**DG 16:0_18:3**

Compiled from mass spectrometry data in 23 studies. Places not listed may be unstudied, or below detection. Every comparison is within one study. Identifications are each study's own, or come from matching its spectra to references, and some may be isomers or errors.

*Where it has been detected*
• liver (Mus musculus)  5 studies
• blood plasma (Homo sapiens)  2 studies
• feces (Mus musculus)  2 studies
• lung (Mus musculus)  2 studies
• aerial parts (Arabidopsis thaliana)  1 study
• shoot (Arabidopsis thaliana)  1 study
• skeletal muscle (Danio rerio)  1 study
• fruit (Fragaria x ananassa)  1 study
• tongue (Homo sapiens)  1 study
• subcutaneous adipose tissue (Homo sapiens)  1 study
• visceral adipose tissue (Homo sapiens)  1 study
• bone (Homo sapiens)  1 study
• adipose stem cells (Homo sapiens)  1 study
• stool (Homo sapiens)  1 study
• white adipose tissue (Homo sapiens)  1 study
• fruit (Malus domestica)  1 study
• adrenal gland (Mus musculus)  1 study
• brown adipose tissue (Mus musculus)  1 study
• kidney (Mus musculus)  1 study
• skeletal muscle (Mus musculus)  1 study
• small intestine (Mus musculus)  1 study
• testis (Mus musculus)  1 study
• white adipose tissue (Mus musculus)  1 study
• cecal contents (Mus musculus)  1 study
• cecal contents (Mus musculus with Clostridioides difficile)  1 study
• liver tumor (Mus musculus)  1 study
• retina (Mus musculus)  1 study
• lung (Mus musculus with Mycobacterium tuberculosis)  1 study
• blood plasma (Mus musculus)  1 study
• mPDAC1 cells (Mus musculus)  1 study
• pancreatic cancer cells (Mus musculus)  1 study
• perigonadal white adipose tissue (Mus musculus)  1 study
• brain (Mus musculus)  1 study
• white adipose tissue (Myotis lucifugus)  1 study
• leaf (Ocimum basilicum)  1 study
• aerial parts (Oryza sativa)  1 study
• fruit (Solanum lycopersicum)  1 study
• aerial parts (Solanum melongena)  1 study

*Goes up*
• Fads2 knockout vs wild type [liver of 8-10 week old male C57BL/6J mice]: 1.5-fold (n=3)
• alpha-eleostearic acid (50 uM, 24 h) vs vehicle, in RPMI [mouse pancreatic ductal adenocarcinoma mPDAC1 cells cultured in RPMI]: 2300-fold (n=3)
• alpha-eleostearic acid (50 uM, 24 h) vs vehicle, in TIFM plus arginine [mouse pancreatic ductal adenocarcinoma mPDAC1 cells cultured in TIFM supplemented with arginine (1.149 mM)]: 1000-fold (n=3)
• tung oil-BSA vs fatty acid-free BSA, cells in TIFM [mouse mPDAC1 pancreatic cancer cells cultured in TIFM (tumor interstitial fluid medium)]: 430-fold (n=3)
• adipocyte-specific HSL knockout vs control [perigonadal white adipose tissue of adult mice]: 5.8-fold (n=4)

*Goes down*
• 30 h after C. difficile challenge vs before challenge [cecal content of cefoperazone-treated adult C57BL/6 mice]: 1.8-fold (n=7)
• chronic 10% CCl4 vs olive oil control [liver of adult male mice]: 1.9-fold (n=6)
• 4 weeks after Mycobacterium tuberculosis infection vs uninfected [lung of adult female BALB/c mice]: 1.6-fold (n=6)